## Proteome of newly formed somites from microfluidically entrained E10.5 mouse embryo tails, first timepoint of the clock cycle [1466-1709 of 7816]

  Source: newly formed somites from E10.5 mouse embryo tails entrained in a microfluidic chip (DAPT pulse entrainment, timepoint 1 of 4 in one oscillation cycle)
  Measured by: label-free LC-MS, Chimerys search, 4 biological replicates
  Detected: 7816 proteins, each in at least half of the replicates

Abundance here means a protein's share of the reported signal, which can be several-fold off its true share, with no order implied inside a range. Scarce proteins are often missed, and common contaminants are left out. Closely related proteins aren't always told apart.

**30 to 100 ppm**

| Gene | Accession | Description |
| --- | --- | --- |
| Aacs | Q9D2R0 | Acetoacetyl-CoA synthetase |
| Acaa1a | Q921H8 | 3-ketoacyl-CoA thiolase A, peroxisomal |
| Acad9 | Q8JZN5 | Complex I assembly factor ACAD9, mitochondrial |
| aco1 | Q8VDC3 | Aconitate hydratase |
| Acsf2 | Q8VCW8 | Medium-chain acyl-CoA ligase ACSF2, mitochondrial |
| Add3 | Q9QYB5 | Gamma-adducin |
| Ago2 | Q8CJG0 | Protein argonaute-2 |
| Ak3 | Q9WTP7 | GTP:AMP phosphotransferase AK3, mitochondrial |
| Alad | P10518 | Delta-aminolevulinic acid dehydratase |
| Ampd2 | Q9DBT5 | AMP deaminase 2 |
| Ankhd1 | E9PUR0 | Ankyrin repeat and KH domain-containing 1 |
| Anxa3 | O35639 | Annexin A3 |
| Ap3d1 | O54774 | AP-3 complex subunit delta-1 |
| Apoa1 | Q00623 | Apolipoprotein A-I |
| Apool | Q78IK4 | MICOS complex subunit Mic27 |
| Aqr | Q8CFQ3 | RNA helicase aquarius |
| Arhgap35 | B2RTN5 | Glucocorticoid receptor DNA binding factor 1 |
| Arid2 | E9Q7E2 | AT-rich interactive domain-containing protein 2 |
| Arl3 | Q9WUL7 | ADP-ribosylation factor-like protein 3 |
| Asph | Q8BSY0 | Aspartyl/asparaginyl beta-hydroxylase |
| Atad2 | G3X963 | ATPase family AAA domain-containing protein 2 |
| Atp5mf | P56135 | ATP synthase F(0) complex subunit f, mitochondrial |
| Atp5mg | Q9CPQ8 | ATP synthase F(0) complex subunit g, mitochondrial |
| Atxn2 | E9QM77 | Ataxin-2 |
| Bax | Q544Z6 | Bcl2-associated X protein, isoform CRA_b |
| Bcas2 | Q9D287 | Pre-mRNA-splicing factor SPF27 |
| Bin1 | O08539 | Myc box-dependent-interacting protein 1 |
| Bms1 | Q6ZQH0 | MKIAA0187 protein |
| Bola2 | Q8BGS2 | BolA-like protein 2 |
| Bpnt2 | Q80V26 | Golgi-resident adenosine 3',5'-bisphosphate 3'-phosphatase |
| Btaf1 | A0ZVB6 | TBP-associated factor 170 |
| Btf3l4 | Q78IG7 | Transcription factor BTF3 |
| Bud23 | A0A1S6GWI7 | Uncharacterized protein |
| Ccdc47 | Q9D024 | PAT complex subunit CCDC47 |
| Cd2ap | Q9JLQ0 | CD2-associated protein |
| Cdh11 | P55288 | Cadherin-11 |
| Cdk2 | P97377 | Cyclin-dependent kinase 2 |
| Cenpf | E9Q3P4 | Centromere protein F |
| Cfdp1 | O88271 | Craniofacial development protein 1 |
| Cggbp1 | Q8BHG9 | CGG triplet repeat-binding protein 1 |
| Chaf1a | Q9QWF0 | Chromatin assembly factor 1 subunit A |
| Chaf1b | Q9D0N7 | Chromatin assembly factor 1 subunit B |
| Chchd3 | Q9CRB9 | MICOS complex subunit Mic19 |
| Chd8 | Q09XV5 | Chromodomain-helicase-DNA-binding protein 8 |
| Cisd1 | Q91WS0 | CDGSH iron-sulfur domain-containing protein 1 |
| Clpx | Q9JHS4 | ATP-dependent clpX-like chaperone, mitochondrial |
| Cnot3 | Q8K0V4 | CCR4-NOT transcription complex subunit 3 |
| Cope | O89079 | Coatomer subunit epsilon |
| Cox5a | P12787 | Cytochrome c oxidase subunit 5A, mitochondrial |
| Cpt2 | P52825 | Carnitine O-palmitoyltransferase 2, mitochondrial |
| Crebbp | F8VPR5 | CREB-binding protein |
| Crk | Q64010 | Adapter molecule crk |
| Csk | P41241 | Tyrosine-protein kinase CSK |
| Ctcf | Q61164 | Transcriptional repressor CTCF |
| Dazap1 | Q3UGB5 | DAZ associated protein 1, isoform CRA_b |
| Dbt | P53395 | Lipoamide acyltransferase component of branched-chain alpha-keto acid dehydrogenase complex, mitochondrial |
| Dcaf13 | Q6PAC3 | DDB1- and CUL4-associated factor 13 |
| Ddx41 | A0A1S6GWJ4 | DEAD (Asp-Glu-Ala-Asp) box polypeptide 41 |
| Decr1 | Q9CQ62 | 2,4-dienoyl-CoA reductase [(3E)-enoyl-CoA-producing], mitochondrial |
| Dhrs4 | Q99LB2 | Dehydrogenase/reductase SDR family member 4 |
| Dhx36 | Q8VHK9 | ATP-dependent DNA/RNA helicase DHX36 |
| Dhx38 | Q80X98 | DEAH (Asp-Glu-Ala-His) box polypeptide 38 |
| Diaph1 | Q5DTQ4 | MKIAA4062 protein |
| Dnajb1 | Q9QYJ3 | DnaJ homolog subfamily B member 1 |
| Dnajb11 | Q99KV1 | DnaJ homolog subfamily B member 11 |
| Dock1 | Q8BUR4 | Dedicator of cytokinesis protein 1 |
| Dtymk | P97930 | Thymidylate kinase |
| Eif2b2 | Q99LD9 | Translation initiation factor eIF2B subunit beta |
| Elac2 | Q3U0M8 | Putative uncharacterized protein |
| Emc8 | O70378 | ER membrane protein complex subunit 8 |
| Eogt | Q8BYW9 | EGF domain-specific O-linked N-acetylglucosamine transferase |
| Epha4 | Q03137 | Ephrin type-A receptor 4 |
| Epm2aip1 | Q8VEH5 | EPM2A-interacting protein 1 |
| Erc1 | F8VPM7 | ELKS/Rab6-interacting/CAST family member 1 |
| Esf1 | Q3V1V3 | ESF1 homolog |
| Exosc6 | Q8BTW3 | Exosome complex component MTR3 |
| FAM120A | Q6A0A9 | Constitutive coactivator of PPAR-gamma-like protein 1 |
| Fam162a | Q9D6U8 | Protein FAM162A |
| Fip1l1 | Q9D824 | Pre-mRNA 3'-end-processing factor FIP1 |
| Fkbp10 | Q61576 | Peptidyl-prolyl cis-trans isomerase FKBP10 |
| Fstl1 | Q62356 | Follistatin-related protein 1 |
| Gapvd1 | Q6PAR5 | GTPase-activating protein and VPS9 domain-containing protein 1 |
| Get3 | O54984 | ATPase GET3 |
| Glul | P15105 | Glutamine synthetase |
| Gnas | Q6R0H7 | Guanine nucleotide-binding protein G(s) subunit alpha isoforms XLas |
| Gng12 | A0A0N4SW28 | Guanine nucleotide-binding protein subunit gamma |
| Gns | Q8BFR4 | N-acetylglucosamine-6-sulfatase |
| Gorasp2 | Q99JX3 | Golgi reassembly-stacking protein 2 |
| Gpc1 | Q9QZF2 | Glypican-1 |
| Gpx7 | Q99LJ6 | Glutathione peroxidase 7 |
| Grb2 | Q3U1Q4 | Putative uncharacterized protein |
| Gtpbp1 | O08582 | GTP-binding protein 1 |
| Hdac2 | A0A0R4J008 | Histone deacetylase |
| Hk1 | P17710 | Hexokinase-1 |
| Hmbs | P22907 | Porphobilinogen deaminase |
| Hmgcl | P38060 | Hydroxymethylglutaryl-CoA lyase, mitochondrial |
| Hmgn1 | P18608 | Non-histone chromosomal protein HMG-14 |
| Hnrnph2 | P70333 | Heterogeneous nuclear ribonucleoprotein H2 |
| Hspa1b | Q3TU85 | Heat shock protein 1B |
| Iars2 | Q8BIJ6 | Isoleucine--tRNA ligase, mitochondrial |
| Idh3g | P70404 | Isocitrate dehydrogenase [NAD] subunit gamma 1, mitochondrial |
| Ilkap | Q8R0F6 | Integrin-linked kinase-associated serine/threonine phosphatase 2C |
| Ints1 | K3W4P2 | Integrator complex subunit 1 |
| Ist1 | Q9CX00 | IST1 homolog |
| Kdm3b | Q6ZPY7 | Lysine-specific demethylase 3B |
| Lims1 | E9QP62 | LIM and senescent cell antigen-like-containing domain protein |
| Lman2 | Q9DBH5 | Vesicular integral-membrane protein VIP36 |
| Lnpep | Q8C129 | Leucyl-cystinyl aminopeptidase |
| Lpp | Q8BFW7 | Lipoma-preferred partner homolog |
| Lrpap1 | A0A1S6GWI9 | Uncharacterized protein |
| Lsm6 | Q542U7 | LSM6 homolog, U6 small nuclear RNA associated (S. cerevisiae) |
| Lsm7 | Q9CQQ8 | U6 snRNA-associated Sm-like protein LSm7 |
| Luc7l | Q9CYI4 | Putative RNA-binding protein Luc7-like 1 |
| Luzp1 | Q8R4U7 | Leucine zipper protein 1 |
| Mad1l1 | Q9WTX8 | Mitotic spindle assembly checkpoint protein MAD1 |
| Mad2l1 | Q5HZH8 | MAD2 mitotic arrest deficient-like 1 (Yeast) |
| Man2a1 | P27046 | Alpha-mannosidase 2 |
| Maoa | Q3U2X5 | Amine oxidase |
| Map2k6 | P70236 | Dual specificity mitogen-activated protein kinase kinase 6 |
| Mapkapk2 | Q3U2P8 | Putative uncharacterized protein |
| Mbd3 | Q9Z2D8 | Methyl-CpG-binding domain protein 3 |
| Mccc2 | Q3ULD5 | Methylcrotonoyl-CoA carboxylase beta chain, mitochondrial |
| Mdc1 | E9QK89 | Mediator of DNA damage checkpoint protein 1 |
| Mogs | Q3U026 | Putative uncharacterized protein |
| Mov10 | D3YVL0 | Putative helicase MOV-10 |
| Mrpl41 | Q9CQN7 | Large ribosomal subunit protein mL41 |
| Msi1 | Q61474 | RNA-binding protein Musashi homolog 1 |
| Mtch2 | A2AFW6 | Mitochondrial carrier homolog 2 |
| Naa20 | Q9DB82 | N-acetyltransferase 5 (ARD1 homolog, S. cerevisiae), isoform CRA_a |
| Naa25 | Q8BWZ3 | N-alpha-acetyltransferase 25, NatB auxiliary subunit |
| Nans | Q99J77 | N-acetylneuraminate-9-phosphate synthase |
| Ncbp2 | A0A1S6GWH8 | Nuclear cap-binding protein subunit 2 |
| Ncoa5 | B7ZC24 | Nuclear receptor coactivator 5 |
| Ncor2 | F8VQL9 | Nuclear receptor corepressor 2 |
| Ndufa13 | Q9ERS2 | NADH dehydrogenase [ubiquinone] 1 alpha subcomplex subunit 13 |
| Ndufa8 | Q9DCJ5 | NADH dehydrogenase [ubiquinone] 1 alpha subcomplex subunit 8 |
| Nedd8 | P29595 | Ubiquitin-like protein NEDD8 |
| Nemf | Q8CCP0 | Ribosome quality control complex subunit NEMF |
| Nfkb1 | P25799 | Nuclear factor NF-kappa-B p105 subunit |
| Nipbl | Q6KCD5 | Nipped-B-like protein |
| Nop14 | Q8R3N1 | Nucleolar protein 14 |
| Nsd2 | Q8BVE8 | Histone-lysine N-methyltransferase NSD2 |
| Nsdhl | Q3US15 | NAD(P) dependent steroid dehydrogenase-like |
| Nudcd1 | Q6PIP5 | NudC domain-containing protein 1 |
| Nudt10 | P0C027 | Diphosphoinositol polyphosphate phosphohydrolase 3-alpha |
| Nup35 | Q8R4R6 | Nucleoporin NUP35 |
| Nup50 | Q9JIH2 | Nuclear pore complex protein Nup50 |
| Oga | Q9EQQ9 | Protein O-GlcNAcase |
| Opa1 | P58281 | Dynamin-like GTPase OPA1, mitochondrial |
| Oxsr1 | Q6P9R2 | Serine/threonine-protein kinase OSR1 |
| P3h1 | A2A7Q5 | Prolyl 3-hydroxylase 1 |
| P4ha1 | Q3UF16 | Putative uncharacterized protein |
| Paf1 | Q8K2T8 | RNA polymerase II-associated factor 1 homolog |
| Pafah1b2 | Q61206 | Platelet-activating factor acetylhydrolase IB subunit alpha2 |
| Papss1 | Q60967 | Bifunctional 3'-phosphoadenosine 5'-phosphosulfate synthase 1 |
| Pck2 | A0A0R4J0G0 | Phosphoenolpyruvate carboxykinase |
| Pcmt1 | E0CYV0 | Protein-L-isoaspartate O-methyltransferase |
| Pdia5 | Q921X9 | Protein disulfide-isomerase A5 |
| Pdk3 | Q4FJR4 | Pdk3 protein |
| Peg3 | Q3URU2 | Paternally-expressed gene 3 protein |
| Pelp1 | A0A158SIT8 | Proline, glutamic acid and leucine rich protein 1 |
| Pgm3 | Q3TFH8 | Phosphoacetylglucosamine mutase |
| Pin1 | Q3UTI7 | Peptidyl-prolyl cis-trans isomerase |
| Pkn2 | Q8BWW9 | Serine/threonine-protein kinase N2 |
| Plin3 | Q9DBG5 | Perilipin-3 |
| Pop1 | Q8K205 | Processing of 1, ribonuclease P/MRP family, (S. cerevisiae) |
| Ppan | Q91YU8 | Suppressor of SWI4 1 homolog |
| Ppme1 | Q8BVQ5 | Protein phosphatase methylesterase 1 |
| Ppp1cc | Q3U7K1 | Serine/threonine-protein phosphatase |
| Ppp1r8 | Q8R3G1 | Nuclear inhibitor of protein phosphatase 1 |
| Ppp4c | Q3UNF2 | Serine/threonine-protein phosphatase |
| Ppp6c | Q9CQR6 | Serine/threonine-protein phosphatase 6 catalytic subunit |
| Ppp6r3 | G5E8R4 | SAPS domain family, member 3, isoform CRA_c |
| Prdx3 | P20108 | Thioredoxin-dependent peroxide reductase, mitochondrial |
| Prr14l | E9Q7C4 | Proline-rich 14-like |
| Psmd9 | Q9CR00 | 26S proteasome non-ATPase regulatory subunit 9 |
| Psmg1 | Q9JK23 | Proteasome assembly chaperone 1 |
| Ptpn1 | Q3TZW9 | Tyrosine-protein phosphatase non-receptor type |
| Ptpn2 | Q06180 | Tyrosine-protein phosphatase non-receptor type 2 |
| Purb | O35295 | Transcriptional regulator protein Pur-beta |
| Pus7 | Q91VU7 | Pseudouridylate synthase 7 homolog |
| Rab10 | Q4FJL0 | Putative uncharacterized protein |
| Rab15 | Q0PD40 | Ras-related protein Rab-15 |
| Rap1b | Q52L50 | Putative uncharacterized protein |
| Rap1gds1 | E9Q912 | Rap1 GTPase-GDP dissociation stimulator 1 |
| Rfc5 | Q3UDK3 | Putative uncharacterized protein |
| Rock2 | F8VPK5 | Rho-associated protein kinase |
| Rprd1b | Q9CSU0 | Regulation of nuclear pre-mRNA domain-containing protein 1B |
| Rrp9 | Q91WM3 | U3 small nucleolar RNA-interacting protein 2 |
| Sall4 | Q8BX22 | Sal-like protein 4 |
| Scaf11 | E9PZM7 | SR-related CTD-associated factor 11 |
| Sec13 | Q9D1M0 | Protein SEC13 homolog |
| Sec22b | O08547 | Vesicle-trafficking protein SEC22b |
| Sec23b | Q3TIS3 | Putative uncharacterized protein |
| Sec62 | Q8BU14 | Translocation protein SEC62 |
| Setdb1 | D3YYC3 | Histone-lysine N-methyltransferase |
| Sf3b5 | Q923D4 | Splicing factor 3B subunit 5 |
| Skic8 | A0MNP4 | Superkiller complex protein 8 |
| Sltm | Q8CH25 | SAFB-like transcription modulator |
| Smarcb1 | Q6ZWP4 | Putative uncharacterized protein |
| Smyd5 | Q3TYX3 | Protein-lysine N-trimethyltransferase SMYD5 |
| Snrpb2 | Q9CQI7 | U2 small nuclear ribonucleoprotein B'' |
| Snrpf | Q6NZQ3 | Snrpf protein |
| Snrpg | P62309 | Small nuclear ribonucleoprotein G |
| Snx5 | Q3TJN6 | Sorting nexin |
| Spats2 | Q8K1N4 | Spermatogenesis-associated serine-rich protein 2 |
| Srsf11 | F6RDI8 | Serine/arginine-rich-splicing factor 11 |
| Stag1 | Q9D3E6 | Cohesin subunit SA-1 |
| Stk24 | Q3U3T6 | Putative uncharacterized protein |
| Strn3 | Q9ERG2 | Striatin-3 |
| Swap70 | Q6A028 | Switch-associated protein 70 |
| Tbc1d15 | Q9CXF4 | TBC1 domain family member 15 |
| Tecr | Q9CY27 | Very-long-chain enoyl-CoA reductase |
| Tfip11 | Q9ERA6 | Tuftelin-interacting protein 11 |
| Thumpd1 | Q99J36 | THUMP domain-containing protein 1 |
| Tle3 | J3KMT7 | Transducin-like enhancer protein 3 |
| Tmed9 | Q3TFU8 | Putative uncharacterized protein |
| Tmod3 | Q3TFA9 | Putative uncharacterized protein |
| Tomm34 | Q9CYG7 | Mitochondrial import receptor subunit TOM34 |
| Tomm40 | Q9QYA2 | Mitochondrial import receptor subunit TOM40 homolog |
| Trnt1 | Q8K1J6 | CCA tRNA nucleotidyltransferase 1, mitochondrial |
| Tsn | Q62348 | Translin |
| Tubg1 | Q6F4J1 | Tubulin gamma chain |
| Txndc17 | Q9CQM5 | Thioredoxin domain-containing protein 17 |
| Tyms | P07607 | Thymidylate synthase |
| Ube2o | Q6ZPJ3 | (E3-independent) E2 ubiquitin-conjugating enzyme UBE2O |
| Ube3a | Q5DTH1 | MKIAA4216 protein |
| Ube4b | Q9ES00 | Ubiquitin conjugation factor E4 B |
| Ubqln2 | Q9QZM0 | Ubiquilin-2 |
| Uchl5 | Q9WUP7 | Ubiquitin carboxyl-terminal hydrolase isozyme L5 |
| Uqcrq | Q9CQ69 | Cytochrome b-c1 complex subunit 8 |
| Usp19 | J3KMM1 | Ubiquitin carboxyl-terminal hydrolase 19 |
| Vps4b | Q3TN07 | Putative uncharacterized protein |
| Wapl | Q65Z40 | Wings apart-like protein homolog |
| Wdr18 | Q4VBE8 | WD repeat-containing protein 18 |
| Wdr36 | Q3TAQ9 | WD repeat domain 36 |
| Wdr6 | Q3TEZ2 | Putative uncharacterized protein |
| Wnt5a | P22725 | Protein Wnt-5a |
| Xrcc1 | Q60596 | DNA repair protein XRCC1 |
| Xrcc5 | P27641 | X-ray repair cross-complementing protein 5 |
| Xrcc6 | A0A0R4J187 | X-ray repair cross-complementing protein 6 |
| Zbed5 | B2RPU8 | SCAN domain containing 3 |
| Zc3h4 | Q6ZPZ3 | Zinc finger CCCH domain-containing protein 4 |
| Zranb2 | Q9R020 | Zinc finger Ran-binding domain-containing protein 2 |